**Nitrososphaera viennensis NVIE_029640 (Voltage-gated potassium channel beta subunit family protein)**

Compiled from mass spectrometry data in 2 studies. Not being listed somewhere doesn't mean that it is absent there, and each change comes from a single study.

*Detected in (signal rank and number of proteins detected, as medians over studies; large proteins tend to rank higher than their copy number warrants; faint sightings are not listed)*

  cultured cells  no. 84 of 1100 (2 studies, 31 to 140)

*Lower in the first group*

  0.1 mM vs 2 mM inorganic carbon, with catalase, in Nitrososphaera viennensis strain EN76 cultures: 13x (n=9)
  0 mM vs 0.25 mM inorganic carbon, with pyruvate, in Nitrososphaera viennensis strain EN76 cultures: 13x (n=5)
  0.1 mM vs 0.25 mM inorganic carbon, with pyruvate, in Nitrososphaera viennensis strain EN76 cultures: 4.3x (n=5)